Drosophila melanogaster Dap160 (Dynamin associated protein 160, isoform D) [M9ND00]

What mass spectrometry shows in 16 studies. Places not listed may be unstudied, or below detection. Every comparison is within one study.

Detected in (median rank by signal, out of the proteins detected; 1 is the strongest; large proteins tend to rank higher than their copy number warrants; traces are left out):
- head; #360 of 5300 (3 studies, 200 to 780)
- S2R+ cells; #1300 of 4200 (1 study)
- prepupa; #1800 of 6900 (1 study)
- whole body; #1300 of 3100 (3 studies, 1100 to 1400)
- larva; #1900 of 5100 (2 studies, 1300 to 2400)
- testis; #2000 of 5700 (1 study)
- midgut; #1600 of 2400 (1 study)

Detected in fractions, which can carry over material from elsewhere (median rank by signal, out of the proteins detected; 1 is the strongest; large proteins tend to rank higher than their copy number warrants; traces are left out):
- brain, mitochondria; #65 of 2000 (1 study)
- L2-4 cells, soluble nuclear extract; #1100 of 3800 (1 study)

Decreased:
- salm knockdown vs wild type — indirect flight muscles of adult Drosophila melanogaster — 1.8x (n=2)

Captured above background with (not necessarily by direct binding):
- cytosolic V5-TurboID vs lacZ without TurboID — NeutrAvidin pull-downs of biotinylated proteins from fat body of Drosophila melanogaster larvae 6 h after wing imaginal disc ablation — quantified only in cytosolic V5-TurboID (n=3)
- Shu-FLAG pull-down vs luciferase-FLAG pull-down — anti-FLAG pull-downs from Drosophila melanogaster OSCs expressing Shu-FLAG vs anti-FLAG pull-downs from Drosophila melanogaster OSCs expressing luciferase-FLAG — quantified only in Shu-FLAG (n=3)
- MIM-Emerald pull-down vs yw control pull-down — anti-GFP pull-downs from salivary glands of third instar Drosophila melanogaster larvae — 4.6x (n=4)

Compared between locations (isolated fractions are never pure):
- jump muscle vs flight muscle — Drosophila melanogaster — 2x lower (n=2)